C47G2.3, Mitochondrial import inner membrane translocase subunit tim-22, Caenorhabditis elegans [Q9NAQ9]

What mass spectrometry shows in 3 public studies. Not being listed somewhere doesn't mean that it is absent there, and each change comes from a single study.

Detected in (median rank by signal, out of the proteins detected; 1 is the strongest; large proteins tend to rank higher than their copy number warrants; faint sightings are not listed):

whole organism | rank 2500 of 5300 (1 study)
young adult | rank 3300 of 4900 (1 study)

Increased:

day 15 vs day 1 of adulthood, wild type [whole adult C. elegans worms]: 5.5x (n=4)